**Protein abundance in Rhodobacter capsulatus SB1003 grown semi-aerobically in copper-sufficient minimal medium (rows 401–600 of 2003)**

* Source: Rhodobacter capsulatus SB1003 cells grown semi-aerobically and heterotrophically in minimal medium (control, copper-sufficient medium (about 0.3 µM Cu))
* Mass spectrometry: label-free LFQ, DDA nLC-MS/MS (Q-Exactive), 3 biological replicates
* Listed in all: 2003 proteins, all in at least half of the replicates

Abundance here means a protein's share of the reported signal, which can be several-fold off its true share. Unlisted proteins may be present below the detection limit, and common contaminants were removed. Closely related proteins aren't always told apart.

Rank	Gene	Description	Share (%)
401	lepA	D5AR42_RHOCB Elongation factor 4	0.053
402	RCAP_rcc01236	D5ASA2_RHOCB Transcriptional regulator, GntR family	0.053
403	trxA1	D5AKF9_RHOCB Thioredoxin	0.053
404	upp	D5AMS3_RHOCB Uracil phosphoribosyltransferase	0.052
405	rfbD	D5AL83_RHOCB dTDP-4-dehydrorhamnose reductase	0.052
406	lys1	D5ALB6_RHOCB Saccharopine dehydrogenase (NAD+, L-lysine-forming)	0.052
407	RCAP_rcc02684	D5ANC4_RHOCB Polyphosphate kinase 2 domain protein	0.052
408	dapD	D5ALF2_RHOCB 2,3,4,5-tetrahydropyridine-2,6-dicarboxylate N-succinyltransferase	0.052
409	metH4	D5ATS0_RHOCB Methionine synthase, B subunit-2	0.052
410	ackA	D5AQ11_RHOCB Acetate kinase	0.051
411	mreB	D5APJ6_RHOCB Rod shape-determining protein MreB	0.051
412	RCAP_rcc01465	Polysaccharide pyruvyl transferase domain-containing protein	0.051
413	pepT	D5AM49_RHOCB Peptidase T	0.051
414	RCAP_rcc00757	D5APF0_RHOCB Hydrolase, alpha/beta fold family	0.051
415	RCAP_rcc01380	YjbH domain-containing protein	0.051
416	hisD	D5AML2_RHOCB Histidinol dehydrogenase	0.051
417	RCAP_rcc02795	D5AP19_RHOCB Sterol-binding domain protein	0.051
418	hisS	D5API8_RHOCB Histidine--tRNA ligase	0.05
419	RCAP_rcc02758	D5ANY2_RHOCB Nucleoid-associated protein RCAP_rcc02758	0.05
420	pufL	D5AP86_RHOCB Photosynthetic reaction center, L subunit	0.05
421	RCAP_rcc03067	Imelysin-like domain-containing protein	0.05
422	ndh	D5AN25_RHOCB NADH dehydrogenase, cyclic nucleotide-regulated	0.05
423	RCAP_rcc00166	D5AL75_RHOCB Sulfotransferase family protein	0.049
424	pntB	D5APA9_RHOCB NAD(P) transhydrogenase subunit beta	0.049
425	bdhA	D5AUC3_RHOCB 3-hydroxybutyrate dehydrogenase	0.049
426	bztD	Glutamate/glutamine/aspartate/asparagine transport ATP-binding protein BztD	0.049
427	ispB	D5ARA3_RHOCB Octaprenyl-diphosphate synthase	0.049
428	surA	D5AND1_RHOCB Peptidylprolyl isomerase	0.049
429	fabA	D5ANA9_RHOCB 3-hydroxydecanoyl-[acyl-carrier-protein] dehydratase	0.049
430	RCAP_rcc01253	D5ASB9_RHOCB Sporulation domain protein	0.049
431	RCAP_rcc02500	D5AMF4_RHOCB ABC transporter, periplasmic substrate-binding protein	0.049
432	metG	D5ANG8_RHOCB Methionine--tRNA ligase	0.049
433	gltD	D5AL72_RHOCB Glutamate synthase (NADPH), beta subunit	0.049
434	suhB	D5AMW3_RHOCB Inositol-1-monophosphatase	0.048
435	nuoF	D5ATH9_RHOCB NADH-quinone oxidoreductase, F subunit	0.048
436	ugd	D5AT22_RHOCB UDP-glucose 6-dehydrogenase	0.048
437	maoC	D5APC3_RHOCB MaoC domain protein	0.048
438	RCAP_rcc01687	D5ATZ3_RHOCB Phage major capsid protein, HK97 family	0.048
439	petB	Cytochrome b	0.048
440	fdx	D5ALS3_RHOCB Ferredoxin VI	0.047
441	rpmI	D5AR74_RHOCB 50S ribosomal protein L35	0.047
442	lpdA2	D5ATL2_RHOCB Dihydrolipoyl dehydrogenase	0.047
443	rpmH	D5AM45_RHOCB 50S ribosomal protein L34	0.046
444	glmM	D5ARU8_RHOCB Phosphoglucosamine mutase	0.045
445	RCAP_rcc02939	Type I restriction enzyme R protein N-terminal domain-containing protein	0.045
446	infA	D5AMK4_RHOCB Translation initiation factor IF-1	0.044
447	RCAP_rcc02486	D5AME0_RHOCB Carbohydrate/purine kinase family protein	0.044
448	chvI	D5AP60_RHOCB Transcriptional regulator ChvI	0.044
449	RCAP_rcc00240	Invasion associated locus B family protein	0.044
450	purM	D5ATC6_RHOCB Phosphoribosylformylglycinamidine cyclo-ligase	0.044
451	qor	D5AUE2_RHOCB NADPH:quinone reductase	0.044
452	RCAP_rcc00543	DUF1523 family protein	0.043
453	pykA2	D5AR76_RHOCB Pyruvate kinase	0.043
454	phoU	D5ASY2_RHOCB Phosphate-specific transport system accessory protein PhoU	0.043
455	recA	D5AU57_RHOCB Protein RecA	0.043
456	RCAP_rcc02197	D5AKT7_RHOCB Two component transcriptional regulator, AraC family	0.043
457	potF	D5AKS6_RHOCB Putrescine-binding periplasmic protein	0.043
458	bchD	Magnesium-chelatase 60 kDa subunit	0.043
459	RCAP_rcc03416	D5ASP9_RHOCB Endoribonuclease L-PSP family protein	0.042
460	secD	Protein translocase subunit SecD	0.042
461	rfbC	D5AL86_RHOCB dTDP-4-dehydrorhamnose 3,5-epimerase	0.042
462	RCAP_rcc03242	Argininosuccinate lyase	0.042
463	scoB	D5AQN7_RHOCB Succinyl-CoA:3-ketoacid-CoA transferase, subunit B	0.042
464	rbsR	Small ribosomal subunit protein bS18	0.042
465	glgC	D5AUE6_RHOCB Glucose-1-phosphate adenylyltransferase	0.042
466	argF	D5AR53_RHOCB Ornithine carbamoyltransferase, catabolic	0.042
467	ubiD	D5AU39_RHOCB 3-octaprenyl-4-hydroxybenzoate carboxy-lyase	0.042
468	argB	D5AM36_RHOCB Acetylglutamate kinase	0.042
469	clpA	D5APY5_RHOCB ATP-dependent Clp protease, ATP-binding subunit ClpA	0.042
470	RCAP_rcc03195	D5ARB4_RHOCB OmpA/MotB domain protein	0.042
471	pyrD2	D5AN59_RHOCB Dihydroorotate dehydrogenase (quinone)	0.042
472	trxB	D5AP38_RHOCB Thioredoxin reductase	0.042
473	trpD	D5ALM7_RHOCB Anthranilate phosphoribosyltransferase	0.041
474	comL	D5AQ06_RHOCB Outer membrane protein assembly factor BamD	0.041
475	RCAP_rcc02824	D5AP48_RHOCB Oxidoreductase, DSBA family	0.041
476	ubiG	D5ALB9_RHOCB Ubiquinone biosynthesis O-methyltransferase	0.041
477	prfB	D5ATK3_RHOCB Peptide chain release factor 2	0.041
478	greA	D5AMZ0_RHOCB Transcription elongation factor GreA	0.041
479	dapB	D5ALX0_RHOCB 4-hydroxy-tetrahydrodipicolinate reductase	0.041
480	RCAP_rcc00228	D5ALD7_RHOCB Oxidoreductase, DSBA family	0.041
481	pyc	D5ART9_RHOCB Pyruvate carboxylase	0.041
482	apt	D5AQM7_RHOCB Adenine phosphoribosyltransferase	0.041
483	nfnB	D5ARL1_RHOCB Nitroreductase/dihydropteridine reductase	0.04
484	RCAP_rcc01385	D5AT24_RHOCB NADH ubiquinone oxidoreductase subunit, NDUFA4 family	0.04
485	fabI2	D5ANA7_RHOCB Enoyl-[acyl-carrier-protein] reductase	0.04
486	RCAP_rcc02482	D5AMD6_RHOCB HIT family protein	0.04
487	RCAP_rcc00901	DUF465 domain-containing protein	0.04
488	RCAP_rcc02384	D5ALQ3_RHOCB Mrp/NBP35 family protein	0.039
489	sixA	D5AM34_RHOCB Phosphohistidine phosphatase	0.039
490	accB	D5AN41_RHOCB Acetyl-CoA carboxylase, biotin carboxyl carrier protein	0.039
491	glnA2	D5AT16_RHOCB Glutamine synthetase-2	0.039
492	pdxJ	D5AS17_RHOCB Pyridoxine 5-phosphate synthase	0.039
493	cheY3	D5AU72_RHOCB Chemotaxis protein CheY-3	0.039
494	murI	D5ANG2_RHOCB Glutamate racemase	0.039
495	gshB	D5AMT8_RHOCB Glutathione synthetase	0.039
496	hslU	D5AKF7_RHOCB ATP-dependent protease ATPase subunit HslU	0.039
497	RCAP_rcc02788	Translation initiation factor 2	0.038
498	RCAP_rcc02954	D5APW2_RHOCB Mechanosensitive ion channel family protein	0.038
499	potG1	D5AUJ9_RHOCB Polyamine ABC transporter, ATP-binding protein PotG-1	0.038
500	RCAP_rcc02518	D5AMH2_RHOCB Methyltransferase, type 12 family	0.038
501	purF	D5ATM5_RHOCB Amidophosphoribosyltransferase	0.038
502	carA	D5ASA4_RHOCB Carbamoyl-phosphate synthase small chain	0.038
503	yajC	D5AU87_RHOCB Preprotein translocase, YajC subunit	0.038
504	cxp	D5ATR5_RHOCB Thermostable carboxypeptidase 1	0.038
505	RCAP_rcc00388	D5AM83_RHOCB OmpA/MotB domain protein	0.038
506	psuG	D5AUC5_RHOCB Pseudouridine-5-phosphate glycosidase	0.038
507	RCAP_rcc02634	D5AN74_RHOCB Response regulator receiver modulated diguanylate cyclase/phosphodiesterase	0.037
508	RCAP_rcc03389	D5ASM2_RHOCB Toluene tolerance family protein	0.037
509	fdxA	Ferredoxin-2	0.037
510	proC	D5ARN5_RHOCB Pyrroline-5-carboxylate reductase	0.037
511	argH	D5AR93_RHOCB Argininosuccinate lyase	0.037
512	RCAP_rcc00268	D5ALH7_RHOCB Peptidase, M16 family	0.037
513	pyrC1	D5AM92_RHOCB Dihydroorotase	0.036
514	folD	D5ARA7_RHOCB Bifunctional protein FolD	0.036
515	ispH	D5ASQ6_RHOCB 4-hydroxy-3-methylbut-2-enyl diphosphate reductase	0.036
516	RCAP_rcc01184	D5ARS1_RHOCB CsbD family protein	0.036
517	cysS	D5AU61_RHOCB Cysteine--tRNA ligase	0.036
518	rpmG	D5ANX3_RHOCB 50S ribosomal protein L33	0.035
519	RCAP_rcc00459	D5AMT5_RHOCB Glutathione S-transferase family protein	0.035
520	atpB	D5APD4_RHOCB ATP synthase subunit a	0.035
521	gyaR1	D5AN00_RHOCB Glyoxylate reductase-1	0.035
522	nrdR	D5AQL6_RHOCB Transcriptional repressor NrdR	0.035
523	adhC	D5AQ47_RHOCB Bifunctional alcohol dehydrogenase/S-(Hydroxymethyl)glutathione dehydrogenase	0.035
524	RCAP_rcc00328	D5AM23_RHOCB Autoinducer-binding transcriptional regulator, LuxR family	0.035
525	pyrB	D5AM95_RHOCB Aspartate carbamoyltransferase	0.035
526	glmS	D5ATF6_RHOCB Glutamine--fructose-6-phosphate aminotransferase [isomerizing]	0.035
527	metH3	D5AVC1_RHOCB Methionine synthase, A subunit-2	0.035
528	pyrF	D5ASN7_RHOCB Orotidine 5-phosphate decarboxylase	0.035
529	RCAP_rcc03229	D5ARE8_RHOCB NifU domain protein	0.034
530	psd	D5AQ93_RHOCB Phosphatidylserine decarboxylase proenzyme	0.034
531	RCAP_rcc03226	D5ARE5_RHOCB Polysaccharide biosynthesis/export protein family	0.034
532	wza	D5AUR5_RHOCB Polysaccharide export protein Wza	0.034
533	maeB1	D5AMR9_RHOCB Malate dehydrogenase-1 (Oxaloacetate-decarboxylating) (NADP(+))	0.034
534	RCAP_rcc02587	GapR-like DNA-binding domain-containing protein	0.034
535	pstS	D5ASY6_RHOCB Phosphate ABC transporter, periplasmic phosphate-binding protein	0.034
536	RCAP_rcc02966	D5APX4_RHOCB Oxidoreductase, short-chain dehydrogenase/reductase family	0.034
537	RCAP_rcc00617	D5ANM8_RHOCB Secretion protein, HlyD family	0.034
538	RCAP_rcc01171	D5ARQ8_RHOCB ATP-dependent RNA helicase DbpA	0.034
539	mdeA	D5ATF0_RHOCB Methionine gamma-lyase	0.033
540	RCAP_rcc00258	D5ALG7_RHOCB Lipoprotein, putative	0.033
541	ppx	D5APK2_RHOCB Exopolyphosphatase	0.033
542	RCAP_rcc02182	D5AKS2_RHOCB Aminotransferase, class III	0.033
543	mltB	D5ALF5_RHOCB Membrane-bound lytic murein transglycosylase B	0.033
544	ilvA	D5AL88_RHOCB L-threonine dehydratase	0.033
545	glgA	D5AUE5_RHOCB Glycogen synthase	0.033
546	crtF	Demethylspheroidene O-methyltransferase	0.033
547	pcm2	D5AQQ0_RHOCB Protein-L-isoaspartate O-methyltransferase-2	0.033
548	RCAP_rcc00267	D5ALH6_RHOCB Peptidase, M16 family	0.033
549	pepP	D5AQ12_RHOCB Aminopeptidase P	0.033
550	RCAP_rcc01139	Uncharacterized protein	0.033
551	RCAP_rcc00475	D5AMV1_RHOCB Acyl-CoA dehydrogenase domain protein	0.033
552	bchJ	Bacteriochlorophyll synthase 23 kDa chain	0.032
553	pheA	D5AMF6_RHOCB Prephenate dehydratase	0.032
554	RCAP_rcc01743	D5AU49_RHOCB Oxidoreductase, DSBA family	0.032
555	argD	Acetylornithine aminotransferase	0.032
556	neuB	D5APW8_RHOCB Sialic acid synthase	0.032
557	cobT	D5AQ13_RHOCB Cobaltochelatase, CobT subunit	0.032
558	ade	D5ALG0_RHOCB Adenine deaminase	0.032
559	RCAP_rcc01231	D5AS97_RHOCB Ubiquinone biosynthesis hydroxylase, UbiH/UbiF/VisC/COQ6 family	0.032
560	lepB	D5AS14_RHOCB Signal peptidase I	0.032
561	RCAP_rcc03113	DUF2497 domain-containing protein	0.031
562	aspC2	D5ANB7_RHOCB Aspartate aminotransferase-2	0.031
563	mtnP	D5AQM6_RHOCB S-methyl-5-thioadenosine phosphorylase	0.031
564	RCAP_rcc00185	Bacterial Ig-like domain-containing protein	0.031
565	engD	D5AQI1_RHOCB Ribosome-binding ATPase YchF	0.031
566	RCAP_rcc03082	D5AQL7_RHOCB Lipoprotein, putative	0.031
567	RCAP_rcc03124	Uncharacterized protein	0.031
568	alr	D5ATN0_RHOCB Alanine racemase	0.031
569	hisA	1-(5-phosphoribosyl)-5-[(5-phosphoribosylamino)methylideneamino] imidazole-4-carboxamide isomerase	0.031
570	nuoI	D5ATI7_RHOCB NADH-quinone oxidoreductase subunit I	0.03
571	RCAP_rcc01884	D5AUJ0_RHOCB Hydrolase, alpha/beta fold family	0.03
572	dnaJ	D5ALD2_RHOCB Chaperone protein DnaJ	0.03
573	amn	D5ALF9_RHOCB AMP nucleosidase	0.03
574	RCAP_rcc00022	D5AKE5_RHOCB Oxidoreductase, aldo/keto reductase family	0.03
575	RCAP_rcc01964	Porin	0.03
576	spoT	D5AS19_RHOCB GTP diphosphokinase/guanosine-3,5-bis(Diphosphate) 3-pyrophosphohydrolase	0.03
577	ushA	D5AN57_RHOCB 5-nucleotidase	0.03
578	dxr	D5ATT5_RHOCB 1-deoxy-D-xylulose 5-phosphate reductoisomerase	0.03
579	mmsA	D5ATM1_RHOCB Methylmalonate-semialdehyde dehydrogenase (Acylating)	0.03
580	dcp	D5AMZ7_RHOCB Peptidyl-dipeptidase Dcp	0.029
581	RCAP_rcc02424	D5ALU3_RHOCB Oxidoreductase, short-chain dehydrogenase/reductase family	0.029
582	dctQ3	D5AQF8_RHOCB Tripartite ATP-independent periplasmic transporter, DctQ-3 component	0.029
583	RCAP_rcc01314	GmrSD restriction endonucleases N-terminal domain-containing protein	0.029
584	RCAP_rcc03194	Cell division coordinator CpoB	0.029
585	aroA	D5ARK9_RHOCB 3-phosphoshikimate 1-carboxyvinyltransferase	0.029
586	RCAP_rcc00031	D5AKF4_RHOCB Import inner membrane translocase, subunit Tim44	0.029
587	accD	D5ALE5_RHOCB Acetyl-coenzyme A carboxylase carboxyl transferase subunit beta	0.028
588	RCAP_rcc03125	D5AR44_RHOCB Heavy metal transport/detoxification protein family	0.028
589	RCAP_rcc00433	D5AMQ9_RHOCB Efflux transporter, RND family, MFP subunit	0.028
590	lpxD	D5AUH8_RHOCB UDP-3-O-acylglucosamine N-acyltransferase	0.028
591	thyX	D5AQH6_RHOCB Thymidylate synthase ThyX	0.028
592	paaF	D5ATE6_RHOCB Enoyl-CoA hydratase	0.028
593	bglX	D5ALU0_RHOCB Periplasmic beta-glucosidase	0.028
594	ppsR	D5ANS9_RHOCB Transcriptional regulator PpsR	0.028
595	gcvT1	D5ARM9_RHOCB Aminomethyltransferase	0.028
596	murE	D5ATB9_RHOCB UDP-N-acetylmuramoyl-L-alanyl-D-glutamate--2,6-diaminopimelate ligase	0.028
597	RCAP_rcc01578	D5ATN4_RHOCB Lipoprotein, putative	0.028
598	hipO	D5APA3_RHOCB Hippurate hydrolase	0.028
599	nuoC	D5ATH5_RHOCB NADH-quinone oxidoreductase subunit C	0.028
600	bcp	D5ATK7_RHOCB Peroxiredoxin	0.027